# PCP1 (Rhomboid protein 1, mitochondrial) in Saccharomyces cerevisiae [P53259]

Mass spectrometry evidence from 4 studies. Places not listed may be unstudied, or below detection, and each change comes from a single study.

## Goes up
2 h glycerol at 37°C vs glucose, wild type, in Saccharomyces cerevisiae BY4741 cells: 1.7x (n=4)

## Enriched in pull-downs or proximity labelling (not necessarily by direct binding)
Psd1-His vs untagged wild type, in Psd1-His containing complexes from mitochondria of Saccharomyces cerevisiae: 2.2x (n=4)
intermembrane space APEX vs no APEX, wild type, in streptavidin pull-downs of biotinylated proteins from isolated mitochondria of Saccharomyces cerevisiae: quantified only in WT IMS-APEX (n=4)

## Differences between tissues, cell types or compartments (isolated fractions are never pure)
Elo3-isolated ER membranes vs whole cell lysate, in Saccharomyces cerevisiae cells expressing Elo3 bait grown in SCD complete medium: 5x higher (n=3)
Rtn1-isolated ER membranes vs whole cell lysate, in Saccharomyces cerevisiae cells expressing Rtn1 bait grown in SCD complete medium: 4.9x higher (n=3)